# Cavia porcellus FAH (Fumarylacetoacetase)

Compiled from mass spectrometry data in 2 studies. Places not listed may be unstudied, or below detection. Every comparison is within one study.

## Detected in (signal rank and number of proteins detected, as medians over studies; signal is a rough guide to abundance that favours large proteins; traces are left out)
- sclera | #3000 of 6100 (1 study)
- retina | #3800 of 6600 (1 study)
- choroid | #4200 of 6700 (1 study)

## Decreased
- left ventricle free wall of guinea pig hearts | aortic constriction plus isoproterenol heart failure vs sham control | 1.4x (n=4)